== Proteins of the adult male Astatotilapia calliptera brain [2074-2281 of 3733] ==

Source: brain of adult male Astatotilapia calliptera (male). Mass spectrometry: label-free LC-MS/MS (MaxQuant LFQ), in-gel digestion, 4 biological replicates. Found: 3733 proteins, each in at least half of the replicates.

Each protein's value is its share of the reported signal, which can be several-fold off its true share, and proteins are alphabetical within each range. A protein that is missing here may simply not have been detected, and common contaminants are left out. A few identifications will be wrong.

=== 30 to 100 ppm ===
* abcb4, ATP-binding cassette, sub-fam
* abi1b, abl-interactor 1b
* ABI2, abl interactor 2
* ABR, ABR activator of RhoGEF and GTPa
* acaa1, acetyl-CoA acyltransferase 1
* acbd6, acyl-CoA binding domain containi
* acox3, acyl-CoA oxidase 3, pristanoyl
* ACTN4, alpha-actinin-4-like
* adam10b, disintegrin and metalloprote
* afg3l2, AFG3 like matrix AAA peptidase s
* agpat3, 1-acylglycerol-3-phosphate O
* akr7a3, aflatoxin B1 aldehyde reductas
* amt, aminomethyltransferase
* anks1b, ankyrin repeat and sterile al
* anxa3b, annexin A3-like
* aox6, aldehyde oxidase 1
* aplp2, amyloid beta precursor like pro
* apoob, MICOS complex subunit MIC26-lik
* arfip2a, arfaptin-2-like
* arih1, ariadne RBR E3 ubiquitin prote
* arrb2a, arrestin beta 2
* atp8a2, ATPase phospholipid transporti
* b2m, beta-2-microglobulin
* BRK1, BRICK1 subunit of SCAR/WAVE acti
* BTF3, basic transcription factor 3
* btf3l4, transcription factor BTF3 homol
* C12orf57, chromosome 12 open reading
* C16orf70, chromosome 7 C16orf70 homolo
* cacna2d1a, voltage-dependent calcium
* cadm1b, cell adhesion molecule 1-like
* cadm2b, cell adhesion molecule 2
* camk1b, calcium/calmodulin-dependent
* camk1da, calcium/calmodulin dependent
* camlg, calcium modulating ligand
* caskb, peripheral plasma membrane pr
* cdv3, carnitine deficiency-associated
* chid1, chitinase domain containing 1
* clybl, citrate lyase beta like
* cntfr, ciliary neurotrophic factor rec
* cops8, COP9 signalosome subunit 8
* cpne4a, copine 4
* cpox, oxygen-dependent coproporphyr
* cpsf6, cleavage and polyadenylation s
* CRACD, capping protein inhibiting regu
* cyb5a, cytochrome b5 type A (microsoma
* cyp17a2, steroid 17-alpha-hydroxylase/
* DCAF7, DDB1 and CUL4 associated factor 7
* dera, deoxyribose-phosphate aldolase
* dhrs12, dehydrogenase/reductase 12
* DIRAS1, GTP-binding protein Di-Ras1-l
* DMXL1, Dmx like 1
* dnajc11b, DnaJ heat shock protein fami
* dpp6b, dipeptidyl aminopeptidase-like
* eif2s2, eukaryotic translation initi
* emb, embigin
* ENSACLP00000000223.1, myosin light polypeptide 6-like
* ENSACLP00000000623.1
* ENSACLP00000011721.1, calponin-2-like
* ENSACLP00000011732.1, protein CutA homolog
* ENSACLP00000014325.1
* ENSACLP00000015663.1, bifunctional protein GlmU-like
* ENSACLP00000015935.1
* ENSACLP00000016853.1
* ENSACLP00000017225.1, ferritin, middle subunit-like
* ENSACLP00000019547.1, tropomyosin alpha-1 chain-like
* ENSACLP00000019577.1
* ENSACLP00000020513.1, calcium/calmodulin-dependent 3,5-cyclic nucleo
* ENSACLP00000022073.1
* ENSACLP00000024033.1, phosphatidylinositol 3,4,5-trisphosphate 3-phosphata
* ENSACLP00000024557.1, proteasome assembly chaperone 1
* ENSACLP00000028491.1, guanine nucleotide-binding protein G(i) subunit
* ENSACLP00000029585.1, cAMP-dependent protein kinase catalytic subunit
* ENSACLP00000032279.1, reticulon-4-interacting protein 1 homolog, mito
* ENSACLP00000034837.1
* ENSACLP00000035533.1, chimerin 1
* ephb2b, ephrin type-B receptor 2
* ERMP1, endoplasmic reticulum metallop
* esyt1b, extended synaptotagmin-like pr
* evla, ena/VASP-like protein
* exoc4, exocyst complex component 4
* fgf12b, fibroblast growth factor 12
* fgfbp3, fibroblast growth factor bin
* fibcd1, fibrinogen C domain containin
* flii, FLII actin remodeling protein
* fnbp1b, formin binding protein 1b
* gabarapb, GABA type A receptor-associa
* gart, phosphoribosylglycinamide formy
* git1
* glg1a, golgi glycoprotein 1a
* gmppaa, GDP-mannose pyrophosphorylas
* grin1a, glutamate ionotropic receptor
* hapln1b, hyaluronan and proteoglycan lin
* hmox2b, heme oxygenase 2-like
* hsc70, heat shock cognate 71 kDa prot
* kcnj10a, potassium inwardly rectifying
* lsm4, LSM4 homolog, U6 small nuclear
* mapk8ip3, mitogen-activated protein ki
* mbpa, myelin basic protein-like
* mcee, methylmalonyl-CoA epimerase
* mecr, mitochondrial trans-2-enoyl-Co
* mlc1, modulator of VRAC current 1
* mogs, mannosyl-oligosaccharide glucos
* myo18ab, myosin XVIIIAb
* NCSTN, nicastrin
* necap1, adaptin ear-binding coat-associ
* nit1, nitrilase 1
* nmt1a, N-myristoyltransferase 1
* nptxrb, neuronal pentraxin receptor-li
* nrbp2b, nuclear receptor binding prote
* nudt2, nudix hydrolase 2
* plcd3a, phospholipase C delta 3
* plxna1a, plexin A1a
* plxna2, plexin-A2-like
* pnp6, purine nucleoside phosphorylase-
* ppp1r21, protein phosphatase 1 regula
* ppp6r2a, serine/threonine-protein phospha
* ppp6r3, protein phosphatase 6 regulato
* prkcba, protein kinase C beta type-li
* prmt5, protein arginine methyltransf
* psma6a, proteasome subunit alpha typ
* psmd4b, 26S proteasome non-ATPase reg
* ptp4a2a, protein tyrosine phosphatase t
* ptprsa, receptor-type tyrosine-prote
* rab27b, RAB27B, member RAS oncogene fa
* rbmx, RNA binding motif protein X-link
* rpap1, RNA polymerase II associated p
* rpl13a, ribosomal protein L13a
* rpl18a, ribosomal protein L18a
* rpl26, 60S ribosomal protein L26
* rpl28, ribosomal protein L28
* rpl35, 60S ribosomal protein L35
* rplp1, ribosomal protein lateral sta
* rps21, ribosomal protein S21
* rtraf, RNA transcription, translation
* scn1bb, sodium voltage-gated channel be
* SCN8A, sodium channel, voltage gated,
* sec11a, SEC11 homolog A, signal pepti
* sec24c, SEC24 homolog C, COPII coat com
* serpinf2b, serpin family F member 2
* sf1, splicing factor 1
* sf3a3, splicing factor 3a subunit 3
* sgtb, small glutamine-rich tetratricop
* si:ch211-234h8.7, monocarboxylate tran
* si:dkey-26c10.5, C-type lectin domai
* SLC25A1, tricarboxylate transport pro
* slc25a3b, solute carrier family 25 m
* slc9a3r1b, Na(+)/H(+) exchange regula
* smx5, LSM2 homolog, U6 small nuclear
* snrnp70, small nuclear ribonucleoprote
* snrpa1, small nuclear ribonucleoprotein p
* snx5, sorting nexin 5
* spcs3, signal peptidase complex subun
* srsf5a, serine and arginine rich spli
* srsf9, serine and arginine rich splic
* suclg2, succinate-CoA ligase GDP-form
* syngap1b, synaptic Ras GTPase activat
* tars3, threonine--tRNA ligase, cytopl
* tbc1d10b, TBC1 domain family member 10B
* th, tyrosine hydroxylase
* timm13, translocase of inner mitochondri
* tmed2, transmembrane p24 trafficking p
* tmem163b, transmembrane protein 163-l
* tmem33, transmembrane protein 33
* TMX3, thioredoxin related transmembran
* tomm34, translocase of outer mitochon
* TRAPPC2B, trafficking protein particl
* tsfm, Ts translation elongation factor
* tuba8l2, tubulin alpha chain-like
* txndc12, thioredoxin domain containing
* u2af2a, U2 small nuclear RNA auxilia
* UBE2O, ubiquitin conjugating enzyme E2
* ube3a, ubiquitin-protein ligase E3A
* uqcrh, ubiquinol-cytochrome c reductas
* usp4, ubiquitin specific peptidase 4
* vps18, VPS18 core subunit of CORVET an
* vps26b, VPS26, retromer complex compo
* vps28, VPS28 subunit of ESCRT-I
* vps51, VPS51 subunit of GARP complex
* vti1a, vesicle transport through inter
* wdr48b, WD repeat domain 48
* wdr5, WD repeat domain 5
* xrn2, 5-3 exoribonuclease 2

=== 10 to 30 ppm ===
* ATAD3A, ATPase family AAA domain conta
* atox1, antioxidant 1 copper chaperone
* baiap2a, brain-specific angiogenesis i
* cmbl, carboxymethylenebutenolidase hom
* efnb3b, ephrin B3
* ENSACLP00000010641.1, alpha-1-antitrypsin homolog
* ENSACLP00000015741.1, serine/threonine-protein phosphatase 2A 55 kDa r
* ENSACLP00000035695.1, glycine cleavage system H protein, mitochondrial
* gprc5ba, G protein-coupled receptor c
* GUCY1A2, guanylate cyclase 1 soluble
* lin7c, lin-7 homolog C, crumbs cell p
* necab1, N-terminal EF-hand calcium bi
* nme3, NME/NM23 nucleoside diphosphate
* phpt1, 14 kDa phosphohistidine phospha
* rab30, RAB30, member RAS oncogene fami
* sf3a2, splicing factor 3a subunit 2
* sf3b3, splicing factor 3b, subunit 3
* si:dkey-12e7.4, C-factor-like
* stard5, StAR related lipid transfer dom
* SYNPR, synaptoporin
* tenm4, teneurin transmembrane protein
* thumpd1, THUMP domain containing 1
* TNNI2, troponin I, fast skeletal muscle-
* ublcp1, ubiquitin like domain contain
* vps26a, VPS26, retromer complex compon
* zgc:194209, adipocyte plasma membra